SIGLEC6 (Sialic acid-binding Ig-like lectin 6), Homo sapiens [O43699]

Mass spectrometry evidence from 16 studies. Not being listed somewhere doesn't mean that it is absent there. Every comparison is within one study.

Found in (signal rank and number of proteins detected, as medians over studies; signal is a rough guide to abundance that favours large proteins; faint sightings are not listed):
* adipose tissue mast cells	rank 820 of 3000 (1 study)
* skin mast cells	rank 920 of 2900 (1 study)
* placental villi (Homo sapiens with Zika virus)	rank 2200 of 3200 (1 study)
* placental villi	rank 2200 of 3200 (1 study)
* placenta barrier model	rank 3300 of 7000 (1 study)
* MEG-01 cells	rank 3400 of 7300 (2 studies, 2200 to 4600)
* trophoblast stem cells	rank 2900 of 4400 (1 study)
* MV4-11 cells	rank 4600 of 7400 (1 study)
* KBM-7 cells	rank 5200 of 7500 (1 study)

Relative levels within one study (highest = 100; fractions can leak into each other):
* PEER cells 100, TALL-104 cells 95, COG-LL-332h cells 78, BE-13 cells 75, down to REH cells 4

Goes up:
* 14 days on 2D polystyrene vs day 0 — CD34-positive hematopoietic stem cells from mobilized peripheral blood of healthy donors, expanded in vitro — 2.7× (n=4)
* 14 days on 3D PDMS scaffolds vs day 0 — CD34-positive hematopoietic stem cells from mobilized peripheral blood of healthy donors, expanded in vitro — 2.7× (n=4)

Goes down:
* SARS-CoV-2 infection (24 h) vs mock — human Caco-2 cells — 1.3× (n=3)

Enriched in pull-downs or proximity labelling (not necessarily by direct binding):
* APH1A-miniTurbo pull-down vs GFP-miniTurbo, both DMSO — streptavidin pull-downs of miniTurbo proximity labelling in human KBM7 cells — 3.4× (n=3)

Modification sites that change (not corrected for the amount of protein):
* Y446 phosphorylation (O43699): imatinib-resistant ImR vs parental K562, both drug-free — human K562 chronic myeloid leukemia cells and their imatinib-resistant derivative ImR — 9× lower (n=4)
* Y446 phosphorylation (O43699): SCF (8 min) vs untreated — human skin-derived mast cells cultured from skin — 2.2× higher (n=3)
* Y446 phosphorylation (O43699): SCF (8 min) vs untreated — human skin-derived mast cells cultured from foreskin tissue — 2.2× higher (n=3)
* Y446 phosphotyrosine (O43699): pirtobrutinib vs DMSO in wild-type BTK cells — human TMD8 lymphoma cells expressing BTK — 2.9× higher (n=2)
* Y446 phosphotyrosine (O43699): pirtobrutinib vs DMSO in BTK L528W cells — human TMD8 lymphoma cells expressing BTK — 1.7× higher (n=3)
* Y446 tyrosine phosphorylation (O43699): 3-IB-PP1 (15 min) vs DMSO — human TMD8 B-cell lymphoma cells expressing analog-sensitive CSK-T266G — 1.6× higher (n=2)